Sugp1 (SURP and G-patch domain-containing protein 1) in Rattus norvegicus

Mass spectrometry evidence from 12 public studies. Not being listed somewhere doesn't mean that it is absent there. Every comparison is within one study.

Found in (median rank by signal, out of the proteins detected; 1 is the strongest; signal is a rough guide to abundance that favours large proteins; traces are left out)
- heart primordium  #2100 of 7200 (1 study)
- R28 cells  #2100 of 4200 (1 study)
- primitive heart tube  #2700 of 7100 (1 study)
- INS-1 832/13 cells  #1900 of 3200 (1 study)
- bone marrow mesenchymal stromal cells  #3300 of 7300 (1 study)
- thymus  #2600 of 3800 (1 study)
- hippocampus  #3500 of 6700 (2 studies, 2500 to 4500)
- neurointermediate lobe of pituitary  #4000 of 7400 (2 studies, 3700 to 4200)
- INS-1E cells  #5600 of 10000 (1 study)
- spinal cord  #4900 of 7100 (1 study)

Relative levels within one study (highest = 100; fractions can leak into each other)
- fractions of INS-1E cells: membranes 100, nucleus 47, whole 39, cytoplasm 9

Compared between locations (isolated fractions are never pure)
- Rattus norvegicus INS-1E cells; cytoplasm vs total lysate: 5.3x lower (n=3)
- Rattus norvegicus INS-1E cells; membrane fraction vs total lysate: 2.1x higher (n=3)

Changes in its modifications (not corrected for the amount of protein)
- S408 and/or S410 phosphorylation (Q68FU8): differentiated rat L6 myotubes; hyperosmotic stress vs untreated: 1.7x higher (n=3)